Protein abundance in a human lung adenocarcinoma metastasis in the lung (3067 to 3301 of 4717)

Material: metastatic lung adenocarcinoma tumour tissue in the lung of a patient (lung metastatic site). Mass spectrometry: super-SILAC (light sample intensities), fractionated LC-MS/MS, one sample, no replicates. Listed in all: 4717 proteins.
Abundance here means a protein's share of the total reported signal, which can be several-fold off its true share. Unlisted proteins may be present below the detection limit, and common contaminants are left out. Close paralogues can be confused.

Dynactin subunit 5 (DCTN5): 7.4 ppm; Rab GTPase-binding effector protein 2 (RABEP2): 7.4 ppm; DNA polymerase delta subunit 3 (POLD3): 7.4 ppm; Vacuolar protein sorting-associated protein 16 homolog (VPS16): 7.4 ppm; Proline-rich protein 15 (PRR15): 7.4 ppm; Aminopeptidase N (ANPEP): 7.4 ppm; Isochorismatase domain-containing protein 2 (ISOC2): 7.4 ppm; Kynurenine--oxoglutarate transaminase 3 (KYAT3): 7.4 ppm; E3 ubiquitin-protein ligase TRIM33 (TRIM33): 7.4 ppm; Transmembrane and ubiquitin-like domain-containing protein 1 (TMUB1): 7.4 ppm; Cleavage stimulation factor subunit 1 (CSTF1): 7.4 ppm; Mitochondrial genome maintenance exonuclease 1 (MGME1): 7.4 ppm; Huntingtin-interacting protein 1-related protein (HIP1R): 7.4 ppm; WD repeat domain phosphoinositide-interacting protein 2 (WIPI2): 7.3 ppm; ATP-dependent RNA helicase SUPV3L1, mitochondrial (SUPV3L1): 7.3 ppm; E3 ubiquitin-protein ligase HECTD1 (HECTD1): 7.3 ppm; Apolipoprotein B receptor (APOBR): 7.3 ppm; Somatomedin-B and thrombospondin type-1 domain-containing protein (SBSPON): 7.3 ppm; Mitogen-activated protein kinase kinase kinase kinase 4 (MAP4K4): 7.3 ppm; Nucleoporin Nup43 (NUP43): 7.3 ppm; m-AAA protease-interacting protein 1, mitochondrial (MAIP1): 7.3 ppm; Syntaxin-4 (STX4): 7.3 ppm; DnaJ homolog subfamily C member 11 (DNAJC11): 7.3 ppm; Large ribosomal subunit protein bL28m (MRPL28): 7.3 ppm; D-beta-hydroxybutyrate dehydrogenase, mitochondrial (BDH1): 7.3 ppm; Serine/threonine-protein phosphatase 2A 56 kDa regulatory subunit epsilon isoform (PPP2R5E): 7.3 ppm; Sharpin (SHARPIN): 7.3 ppm; L-amino-acid oxidase (IL4I1): 7.3 ppm; E3 ubiquitin-protein ligase listerin (LTN1): 7.2 ppm.
MAP kinase-activated protein kinase 3 (MAPKAPK3): 7.2 ppm; Secernin-2 (SCRN2): 7.2 ppm; Vacuolar protein sorting-associated protein 33B (VPS33B): 7.2 ppm; FHF complex subunit HOOK interacting protein 2A (FHIP2A): 7.2 ppm; Transcriptional coactivator YAP1 (YAP1): 7.2 ppm; N(6)-adenosine-methyltransferase non-catalytic subunit METTL14 (METTL14): 7.2 ppm; 2-oxoisovalerate dehydrogenase subunit beta, mitochondrial (BCKDHB): 7.2 ppm; Syndecan-4 (SDC4): 7.2 ppm; N-alpha-acetyltransferase 25, NatB auxiliary subunit (NAA25): 7.2 ppm; Enoyl-CoA delta isomerase 2 (ECI2): 7.1 ppm; Glucocorticoid receptor (NR3C1): 7.1 ppm; Emerin (EMD): 7.1 ppm; Normal mucosa of esophagus-specific gene 1 protein (NMES1): 7.1 ppm; Disintegrin and metalloproteinase domain-containing protein 9 (ADAM9): 7.1 ppm; Protein LSM14 homolog A (LSM14A): 7.1 ppm; Cytosolic 5'-nucleotidase 3A (NT5C3A): 7.1 ppm; Cell division cycle protein 16 homolog (CDC16): 7.1 ppm; N-acetylglucosamine-6-phosphate deacetylase (AMDHD2): 7.1 ppm; U3 small nucleolar RNA-associated protein 4 homolog (UTP4): 7.1 ppm; Acyl-CoA synthetase short-chain family member 3, mitochondrial (ACSS3): 7.1 ppm; AP-1 complex subunit sigma-1A (AP1S1): 7.1 ppm; V-type proton ATPase subunit F (ATP6V1F): 7.1 ppm; Ankyrin repeat domain-containing protein 17 (ANKRD17): 7 ppm; E3 ubiquitin-protein ligase RBX1 (RBX1): 7 ppm; U3 small nucleolar RNA-interacting protein 2 (RRP9): 7 ppm; Striatin-4 (STRN4): 7 ppm; Ubiquitin-protein ligase E3A (UBE3A): 7 ppm; 5'-AMP-activated protein kinase subunit beta-2 (PRKAB2): 7 ppm; Actin nucleation-promoting factor WASL (WASL): 7 ppm.
Coiled-coil domain-containing protein 124 (CCDC124): 7 ppm; Pre-mRNA-splicing factor 38A (PRPF38A): 7 ppm; E3 ubiquitin-protein ligase DTX3L (DTX3L): 7 ppm; Copine-2 (CPNE2): 7 ppm; Forkhead box protein K1 (FOXK1): 7 ppm; XP_006710641: 7 ppm; Protein TMED8 (TMED8): 6.9 ppm; Dihydroorotate dehydrogenase (quinone), mitochondrial (DHODH): 6.9 ppm; Integrin alpha-5 (ITGA5): 6.9 ppm; Zinc finger FYVE domain-containing protein 16 (ZFYVE16): 6.9 ppm; Small ribosomal subunit protein bS1m (MRPS28): 6.9 ppm; XP_006723034: 6.9 ppm; Dolichyl-phosphate beta-glucosyltransferase (ALG5): 6.9 ppm; Cysteine protease ATG4B (ATG4B): 6.9 ppm; RNA-binding protein 27 (RBM27): 6.9 ppm; PHD finger protein 6 (PHF6): 6.9 ppm; KH domain-containing RNA-binding protein QKI (QKI): 6.9 ppm; ATP-dependent RNA helicase DHX30 (DHX30): 6.9 ppm; MTOR-associated protein MEAK7 (MEAK7): 6.9 ppm; NP_001189399: 6.9 ppm; Negative elongation factor E (NELFE): 6.8 ppm; Nucleolar protein 6 (NOL6): 6.8 ppm; tRNA (uracil-5-)-methyltransferase homolog A (TRMT2A): 6.8 ppm; NADH dehydrogenase [ubiquinone] 1 beta subcomplex subunit 8, mitochondrial (NDUFB8): 6.8 ppm; Anillin (ANLN): 6.8 ppm; ATP-dependent RNA helicase DDX50 (DDX50): 6.8 ppm; Peroxisomal ATPase PEX1 (PEX1): 6.8 ppm; Charged multivesicular body protein 2a (CHMP2A): 6.8 ppm; Proteolipid protein 2 (PLP2): 6.8 ppm.
Tissue alpha-L-fucosidase (FUCA1): 6.8 ppm; TNFAIP3-interacting protein 1 (TNIP1): 6.8 ppm; Torsin-1A-interacting protein 2 (TOR1AIP2): 6.8 ppm; Integrator complex subunit 8 (INTS8): 6.8 ppm; XP_005264402: 6.8 ppm; Coiled-coil domain-containing protein 22 (CCDC22): 6.8 ppm; Large ribosomal subunit protein mL40 (MRPL40): 6.8 ppm; Glutathione S-transferase theta-1 (GSTT1): 6.8 ppm; E3 ubiquitin-protein ligase RING1 (RING1): 6.8 ppm; Zinc phosphodiesterase ELAC protein 2 (ELAC2): 6.8 ppm; XP_006723153: 6.8 ppm; ARF GTPase-activating protein GIT1 (GIT1): 6.7 ppm; Lysosomal Pro-X carboxypeptidase (PRCP): 6.7 ppm; U4/U6.U5 small nuclear ribonucleoprotein 27 kDa protein (SNRNP27): 6.7 ppm; Exosome complex component RRP40 (EXOSC3): 6.7 ppm; Ubiquinone biosynthesis monooxygenase COQ6, mitochondrial (COQ6): 6.7 ppm; Aryl hydrocarbon receptor (AHR): 6.7 ppm; XP_005265305: 6.7 ppm; Cleavage stimulation factor subunit 3 (CSTF3): 6.7 ppm; G-patch domain and KOW motifs-containing protein (GPKOW): 6.7 ppm; Large ribosomal subunit protein uL3m (MRPL3): 6.7 ppm; Large ribosomal subunit protein mL48 (MRPL48): 6.7 ppm; Zinc finger matrin-type protein 2 (ZMAT2): 6.6 ppm; Arf-GAP with coiled-coil, ANK repeat and PH domain-containing protein 2 (ACAP2): 6.6 ppm; Nucleolar complex protein 2 homolog (NOC2L): 6.6 ppm; Inter-alpha-trypsin inhibitor heavy chain H4 (ITIH4): 6.6 ppm; Alpha-synuclein (SNCA): 6.6 ppm; Protein mono-ADP-ribosyltransferase PARP9 (PARP9): 6.6 ppm; Huntingtin (HTT): 6.6 ppm.
Ribosome quality control complex subunit NEMF (NEMF): 6.6 ppm; RNA-binding protein 42 (RBM42): 6.6 ppm; Caveolae-associated protein 3 (CAVIN3): 6.6 ppm; UPF0696 protein C11orf68 (C11orf68): 6.6 ppm; XP_005265671: 6.5 ppm; B-cell lymphoma/leukemia 10 (BCL10): 6.5 ppm; All-trans-retinol 13,14-reductase (RETSAT): 6.5 ppm; Protein MON2 homolog (MON2): 6.5 ppm; Ubiquitin-like modifier-activating enzyme 5 (UBA5): 6.5 ppm; DNA-directed RNA polymerase II subunit RPB11-a (POLR2J/POLR2J2): 6.5 ppm; Dual E2 ubiquitin-conjugating enzyme/E3 ubiquitin-protein ligase BIRC6 (BIRC6): 6.5 ppm; Ras-related protein Rab-2B (RAB2B): 6.5 ppm; Dehydrogenase/reductase SDR family member 7B (DHRS7B): 6.5 ppm; Mitochondrial 10-formyltetrahydrofolate dehydrogenase (ALDH1L2): 6.5 ppm; Biorientation of chromosomes in cell division protein 1-like 1 (BOD1L1): 6.5 ppm; Inosine-5'-monophosphate dehydrogenase 1 (IMPDH1): 6.5 ppm; RWD domain-containing protein 1 (RWDD1): 6.4 ppm; Periodic tryptophan protein 2 homolog (PWP2): 6.4 ppm; Damage-control phosphatase ARMT1 (ARMT1): 6.4 ppm; Condensin complex subunit 2 (NCAPH): 6.4 ppm; MAP7 domain-containing protein 1 (MAP7D1): 6.4 ppm; Tubulin-specific chaperone E (TBCE): 6.4 ppm; XP_006719169: 6.4 ppm; Protein FAM91A1 (FAM91A1): 6.4 ppm; tRNA (guanine(6)-N(2))-methyltransferase THUMP3 (THUMPD3): 6.4 ppm; Rhophilin-2 (RHPN2): 6.3 ppm; Golgi integral membrane protein 4 (GOLIM4): 6.3 ppm; Pre-mRNA-splicing factor ATP-dependent RNA helicase PRP16 (DHX38): 6.3 ppm; U3 small nucleolar RNA-associated protein 15 homolog (UTP15): 6.3 ppm.
Queuine tRNA-ribosyltransferase accessory subunit 2 (QTRT2): 6.3 ppm; Cyclin-dependent kinase 2 (CDK2): 6.3 ppm; N-acetylgalactosamine-6-sulfatase (GALNS): 6.3 ppm; Small ribosomal subunit protein uS15m (MRPS15): 6.3 ppm; Interleukin-18 (IL18): 6.3 ppm; Prolyl endopeptidase-like (PREPL): 6.3 ppm; Choline/ethanolamine kinase (CHKB): 6.3 ppm; Rho GTPase-activating protein 18 (ARHGAP18): 6.3 ppm; Insulin-like growth factor 2 mRNA-binding protein 3 (IGF2BP3): 6.3 ppm; Sperm-associated antigen 7 (SPAG7): 6.3 ppm; XP_005245164: 6.3 ppm; XP_006720784: 6.3 ppm; Gamma-interferon-inducible lysosomal thiol reductase (IFI30): 6.3 ppm; Protein mono-ADP-ribosyltransferase PARP10 (PARP10): 6.3 ppm; Geranylgeranyl transferase type-1 subunit beta (PGGT1B): 6.3 ppm; Transcriptional activator protein Pur-alpha (PURA): 6.2 ppm; Calcium-dependent secretion activator 2 (CADPS2): 6.2 ppm; Multiple myeloma tumor-associated protein 2 (MMTAG2): 6.2 ppm; Immediate early response 3-interacting protein 1 (IER3IP1): 6.2 ppm; Exocyst complex component 1 (EXOC1): 6.2 ppm; Serine protease HTRA2, mitochondrial (HTRA2): 6.2 ppm; Oxidized purine nucleoside triphosphate hydrolase (NUDT1): 6.2 ppm; Transcription initiation factor IIA subunit 1 (GTF2A1): 6.2 ppm; RNA 3'-terminal phosphate cyclase-like protein (RCL1): 6.2 ppm; Ribonuclease P protein subunit p30 (RPP30): 6.2 ppm; Probable RNA-binding protein 19 (RBM19): 6.2 ppm; Integrin-linked kinase-associated serine/threonine phosphatase 2C (ILKAP): 6.2 ppm; [Pyruvate dehydrogenase (acetyl-transferring)] kinase isozyme 1, mitochondrial (PDK1): 6.2 ppm; XP_006722189: 6.1 ppm.
KN motif and ankyrin repeat domain-containing protein 3 (KANK3): 6.1 ppm; Large ribosomal subunit protein uL13m (MRPL13): 6.1 ppm; E3 ubiquitin-protein ligase RBBP6 (RBBP6): 6.1 ppm; GSK3B-interacting protein (GSKIP): 6.1 ppm; WASH complex subunit 1 (WASHC1): 6.1 ppm; RNA binding protein fox-1 homolog 2 (RBFOX2): 6.1 ppm; Ras-related protein Rab-5A (RAB5A): 6.1 ppm; BLOC-2 complex member HPS3 (HPS3): 6 ppm; Ras-related protein Rab-9A (RAB9A): 6 ppm; Nuclear ubiquitous casein and cyclin-dependent kinase substrate 1 (NUCKS1): 6 ppm; Dedicator of cytokinesis protein 6 (DOCK6): 6 ppm; Nuclear valosin-containing protein-like (NVL): 6 ppm; Armadillo repeat-containing protein 10 (ARMC10): 6 ppm; Ubiquitin-conjugating enzyme E2 G2 (UBE2G2): 6 ppm; Poly(A) RNA polymerase, mitochondrial (MTPAP): 6 ppm; Protein arginine N-methyltransferase 3 (PRMT3): 6 ppm; Semaphorin-4B (SEMA4B): 6 ppm; DNA mismatch repair protein Mlh1 (MLH1): 6 ppm; Vacuolar fusion protein CCZ1 homolog (CCZ1): 6 ppm; UBX domain-containing protein 6 (UBXN6): 6 ppm; Nuclear receptor 2C2-associated protein (NR2C2AP): 6 ppm; Ubiquitin-associated protein 2 (UBAP2): 6 ppm; Heat shock 70 kDa protein 13 (HSPA13): 5.9 ppm; XP_006718559: 5.9 ppm; TBC1 domain family member 2A (TBC1D2): 5.9 ppm; Pyridoxal phosphate homeostasis protein (PLPBP): 5.9 ppm; Splicing regulatory glutamine/lysine-rich protein 1 (SREK1): 5.9 ppm; Small ribosomal subunit protein bS16m (MRPS16): 5.9 ppm; Cilia- and flagella-associated protein 20 (CFAP20): 5.9 ppm.
Protein wntless homolog (WLS): 5.9 ppm; Cleavage and polyadenylation specificity factor subunit 4 (CPSF4): 5.8 ppm; Chitinase domain-containing protein 1 (CHID1): 5.8 ppm; Pericentriolar material 1 protein (PCM1): 5.8 ppm; TOM1-like protein 2 (TOM1L2): 5.8 ppm; Thyroxine-binding globulin (SERPINA7): 5.8 ppm; Pre-mRNA-splicing regulator WTAP (WTAP): 5.8 ppm; Ubiquitin-like protein 5 (UBL5): 5.8 ppm; XP_006712087: 5.8 ppm; DnaJ homolog subfamily B member 2 (DNAJB2): 5.8 ppm; Tyrosine-protein kinase Lyn (LYN): 5.8 ppm; ATP-dependent RNA helicase DDX54 (DDX54): 5.8 ppm; Integrator complex subunit 3 (INTS3): 5.8 ppm; Kinesin light chain 2 (KLC2): 5.8 ppm; Inositol-tetrakisphosphate 1-kinase (ITPK1): 5.8 ppm; KIF-binding protein (KIFBP): 5.8 ppm; ER membrane protein complex subunit 6 (EMC6): 5.8 ppm; Pumilio homolog 3 (PUM3): 5.8 ppm; 3-oxoacyl-[acyl-carrier-protein] synthase, mitochondrial (OXSM): 5.8 ppm; BRISC and BRCA1-A complex member 1 (BABAM1): 5.8 ppm; Cytochrome b-c1 complex subunit 8 (UQCRQ): 5.7 ppm; Cell cycle control protein 50A (TMEM30A): 5.7 ppm; Ribosomal biogenesis protein LAS1L (LAS1L): 5.7 ppm; Large ribosomal subunit protein uL16m (MRPL16): 5.7 ppm; LIM domain-containing protein 1 (LIMD1): 5.7 ppm; Coiled-coil domain-containing protein 50 (CCDC50): 5.7 ppm; Ankyrin repeat and KH domain-containing protein 1 (ANKHD1): 5.7 ppm; Nestin (NES): 5.7 ppm; Bromodomain-containing protein 4 (BRD4): 5.6 ppm.
RNA polymerase-associated protein LEO1 (LEO1): 5.6 ppm; Ubiquitin carboxyl-terminal hydrolase 8 (USP8): 5.6 ppm; Fatty-acid amide hydrolase 1 (FAAH): 5.6 ppm.